== Sncb Beta-synuclein in Mus musculus ==

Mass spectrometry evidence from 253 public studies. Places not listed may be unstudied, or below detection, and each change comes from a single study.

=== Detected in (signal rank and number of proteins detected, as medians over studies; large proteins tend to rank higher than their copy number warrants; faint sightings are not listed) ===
frontal cortex: #36 of 4200 (3 studies, 19 to 1100)
dentate gyrus: #72 of 3800 (2 studies, 51 to 93)
dentate gyrus granule cell layer: #76 of 3700 (1 study)
brainstem: #96 of 5000 (2 studies, 39 to 150)
hippocampal CA pyramidal cell layer: #93 of 3800 (1 study)
hypothalamus: #95 of 3300 (9 studies, middle half 69 to 210)
cerebellum: #100 of 3400 (13 studies, middle half 50 to 210)
somatosensory cortex: #29 of 250 (1 study)
corpus callosum: #160 of 5100 (2 studies, 140 to 170)
retina: #130 of 3100 (15 studies, middle half 77 to 590)
hippocampus: #150 of 4000 (44 studies, middle half 90 to 350)
striatum: #180 of 4600 (10 studies, middle half 150 to 270)
motor cortex: #130 of 2100 (1 study)
cortex: #150 of 2500 (5 studies, 49 to 370)
spinal cord: #170 of 3300 (6 studies, 48 to 380)
brain: #220 of 4400 (47 studies, middle half 90 to 920)
neural retina: #330 of 6200 (2 studies, 160 to 500)
nucleus accumbens: #180 of 1700 (4 studies, 73 to 390)
mixed forebrain culture: #290 of 3300 (1 study)
cerebral cortex: #380 of 4800 (14 studies, middle half 140 to 1000)
medial forebrain bundle: #220 of 1500 (1 study)
olfactory bulb: #360 of 3600 (3 studies, 270 to 1400)
ventral mesencephalon: #240 of 1500 (1 study)
Purkinje cells: #330 of 2600 (1 study)
caudate putamen: #260 of 1500 (1 study)
astrocytes: #550 of 6200 (1 study)
medial prefrontal cortex: #350 of 2400 (1 study)
prefrontal cortex: #530 of 5600 (4 studies, 72 to 800)
cultured hippocampal neurons: #580 of 4400 (1 study)
hippocampal neurons: #880 of 7300 (2 studies, 820 to 950)
sciatic nerve: #850 of 4500 (3 studies, 690 to 1200)
primary neurons: #900 of 5000 (2 studies, 260 to 1500)
cortico-hippocampal neurons: #800 of 3800 (1 study)
forebrain: #930 of 4700 (2 studies, 97 to 1800)
cone photoreceptors: #460 of 1100 (1 study)
cortical neurons: #1000 of 5200 (8 studies, middle half 410 to 2200)
cerebrospinal fluid: #720 of 2100 (2 studies, 530 to 900)
pancreatic islets: #1600 of 7200 (4 studies, 1300 to 2500)
embryonic cerebral cortex: #1500 of 6200 (2 studies, 1300 to 1600)
rod photoreceptors: #610 of 1100 (1 study)
hippocampal graft (Homo sapiens with Mus musculus): #1700 of 7600 (1 study)
neuroblastoma tumor: #1800 of 8200 (2 studies)
thalamus: #1500 of 5200 (2 studies, 210 to 2800)
hippocampal slice culture: #900 of 1800 (1 study)
ventral tegmental area: #1300 of 3200 (1 study)
lung tumor: #1600 of 4400 (1 study)
microglia: #2100 of 6000 (5 studies, 1000 to 3500)
brain endothelial cells: #1800 of 4300 (3 studies, 910 to 2800)
testis: #2600 of 8900 (2 studies, 1600 to 3600)
peripheral nerve: #1500 of 2900 (1 study)
thoracic aorta: #2500 of 7900 (1 study)
dorsal root ganglion: #2600 of 7600 (2 studies, 1600 to 3500)
cortical neurons (Mus musculus with West Nile virus): #2800 of 4800 (1 study)
Neuro-2a cells: #3600 of 7200 (2 studies, 2600 to 4600)
Th2 cells: #4900 of 7200 (1 study)
colon: #6200 of 9400 (2 studies, 5900 to 6400)

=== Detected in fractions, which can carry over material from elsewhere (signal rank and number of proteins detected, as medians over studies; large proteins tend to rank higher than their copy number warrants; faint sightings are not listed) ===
cortical neuron neurites, neurites: #120 of 4500 (1 study)
cerebral cortex, cytosol: #170 of 8200 (1 study)
inferior colliculus, synaptosome-enriched P2 fraction: #140 of 4700 (1 study)
hippocampus, cytosol: #200 of 7800 (1 study)
hippocampus, soluble fraction: #89 of 1500 (1 study)
striatum, synaptosomes: #230 of 7800 (1 study)
cerebral cortex, synaptosomes: #270 of 8100 (1 study)
cortical neuron soma, soma: #230 of 5800 (1 study)
frontal cortex, synaptosomes: #220 of 3000 (1 study)
cerebellar neurons, axons: #140 of 1100 (1 study)
brain, peptide fraction (molecular weight cut-off filtrate): #110 of 630 (1 study)
brain, membranes: #210 of 2300 (2 studies, 120 to 300)
synaptosomes: #220 of 2300 (2 studies, 110 to 320)
brain and spinal cord, myelin: #390 of 4400 (1 study)
brain, mitochondria: #300 of 2400 (3 studies, 180 to 310)
cerebral cortex, synaptoneurosomes: #460 of 5500 (2 studies, 260 to 670)
brain, myelin: #200 of 1000 (1 study)
hippocampus, synaptosomes: #380 of 3100 (5 studies, 63 to 590)
brain, extracellular vesicles: #350 of 1700 (4 studies, 110 to 620)
cerebral cortex, synaptic membranes: #290 of 1100 (1 study)
hippocampus, P2 membrane fraction: #470 of 2900 (1 study)
cortical neurons, axons: #310 of 1100 (1 study)
striatum, synaptic mitochondria: #300 of 1000 (1 study)
brain, synaptoneurosomes: #630 of 4300 (1 study)
retina outer nuclear layer, outer nuclear layer: #650 of 3200 (1 study)
brain, nucleus: #670 of 3100 (1 study)
cortical neurons, membranes: #580 of 1900 (1 study)
retina photoreceptor segments, photoreceptor segments: #800 of 3000 (1 study)
retina, membranes: #1100 of 4200 (1 study)

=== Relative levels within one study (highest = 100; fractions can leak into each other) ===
telencephalon 100, cerebellum 98, spleen 26, lung 17, down to liver 12
brain 100, liver 6, kidney 5
brain 100, kidney 6, liver 4
brain 100, large intestine 1, subcutaneous white adipose tissue 1, stomach 1

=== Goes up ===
4 weeks vs 1 week of age, in brain of C57BL/6J mice: 3.4x (n=9)
14-week-old vs 4-week-old females, in sciatic nerve of C57BL/6J mice: 2x (n=3)
hypoxia vs normoxia, wild type, in murine T cells: 2.9x (n=4)

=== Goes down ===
Fa2h knockout vs wild type, at 13 months of age, in myelin purified from brains of mice: 1.4x (n=3)
cisplatin-treated alveolar lesions vs vehicle-treated central lesions, in microdissected small cell lung cancer tumor areas from formalin-fixed lungs of RPF genetically engineered mice: 4.3x (n=3)
Mfn2 knockout vs control, at 8 weeks, in YFP-high sorted Purkinje neurons of mice: 1.8x (n=3)

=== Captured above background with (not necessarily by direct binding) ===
astrocyte TurboID pull-down vs tdTomato control pull-down, both PBS-injected, in streptavidin pull-downs of biotinylated proteins from cortex of adult mice with astrocyte-specific AAV expression: 3.1x (n=3)
astrocyte TurboID pull-down vs tdTomato control pull-down, both LPS-injected, in streptavidin pull-downs of biotinylated proteins from cortex of adult mice with astrocyte-specific AAV expression: 4.1x (n=3)
TH-Cre;Rosa26-TurboID biotinylated-protein pull-down vs wild-type without TurboID, in streptavidin pull-downs from brainstem of adult mice: 37x (n=3)
PSD95 turboID vs no turboID, in streptavidin pull-downs of biotinylated proteins from mouse cortical neurons: 10x (n=2)
Camk2a-TurboID neuron pull-down vs no-TurboID control pull-down, in streptavidin pull-downs from cortex of adult mice: 17x (n=3)
MECP2 BioID pull-down vs luciferase BioID control, in BioID streptavidin pull-downs from cultured mouse cortical neurons: 2.6x (n=3)
SNCA BioID pull-down vs luciferase BioID control, in BioID streptavidin pull-downs from cultured mouse cortical neurons: 2.5x (n=3)
Advillin-Cre TurboID vs Cre-negative control, both given biotin water, in streptavidin pull-downs from L3-L5 dorsal root ganglia of adult mice fed biotin water: 5.5x (n=8)
APEX2 labeling vs APEX2-negative control, in streptavidin pull-downs from medial forebrain bundle of adult mice with APEX2 expressed in dopaminergic neurons: 2.7x (n=4)
Advillin-Cre TurboID vs Cre-negative control, both given biotin water, in streptavidin pull-downs from plantar paw skin of adult mice fed biotin water: 7.8x (n=9)
PSD-targeted TurboID vs no TurboID, in streptavidin pull-downs from somatosensory cortex of Tlx3-Cre mice (layer 5 IT neurons): 3.1x (n=2)
PSD-targeted TurboID vs no TurboID, in streptavidin pull-downs from somatosensory cortex of Sim1-Cre mice (layer 5 PT neurons): 4x (n=2)
APEX2 labeling vs APEX2-negative control, in streptavidin pull-downs from striatum of adult mice with APEX2 expressed in dopaminergic neurons: 11x (n=4)
Anxa1-Cre APEX2 pull-down vs Cre-negative control, Lrrk2 G2019S vehicle, in streptavidin pull-downs of APEX2-biotinylated proteins from the striatum of adult mice with Anxa1-Cre-targeted dopamine axons: 23x (n=3)
APEX2 labeling vs APEX2-negative control, in streptavidin pull-downs from ventral midbrain of adult mice with APEX2 expressed in dopaminergic neurons: 3.6x (n=4)

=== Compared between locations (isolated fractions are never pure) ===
pericentric heterochromatin vs whole nuclei, brain, in Mus musculus brain: quantified only in brain nuclei (n=3)
brain capillary fraction vs whole brain lysate, in Mus musculus: 6.5x lower (n=4)
cerebellum vs hippocampus, males, in Mus musculus synaptic membranes: 1.6x higher (n=4)
GFP-positive interneurons vs GFP-negative cells, both from sham mice, in Mus musculus: 3.6x higher (n=6)
kidney vs brain, in Mus musculus: 20x lower (n=2)
kidney vs brain, in Mus musculus: 17x lower (n=2)
liver vs brain, in Mus musculus: 16x lower (n=2)
liver vs brain, in Mus musculus: 24x lower (n=2)

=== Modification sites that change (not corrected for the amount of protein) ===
S45 phosphorylation (Q91ZZ3): high KCl (56 mM, 5 min) vs low KCl (5.6 mM, 5 min), in cultured hippocampal neurons from mouse embryos (DIV21): 2.1x higher (n=4)